**Equus caballus LGALSL (Galectin) [ENSECAP00000015712]**

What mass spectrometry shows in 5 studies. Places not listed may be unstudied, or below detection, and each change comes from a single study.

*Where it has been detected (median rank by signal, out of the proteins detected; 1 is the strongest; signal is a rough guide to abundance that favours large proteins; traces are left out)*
* superficial digital flexor tendon — no. 1300 of 4600 (1 study)
* left atrium — no. 1100 of 3100 (3 studies, 430 to 2400)
* common digital extensor tendon — no. 1300 of 3800 (1 study)
* deep digital flexor tendon — no. 1300 of 3900 (1 study)
* left ventricle — no. 1300 of 3600 (2 studies, 430 to 2200)
* right atrium — no. 1400 of 3900 (2 studies, 500 to 2300)
* right ventricle — no. 2300 of 4600 (1 study)
* articular cartilage — no. 1900 of 3000 (1 study)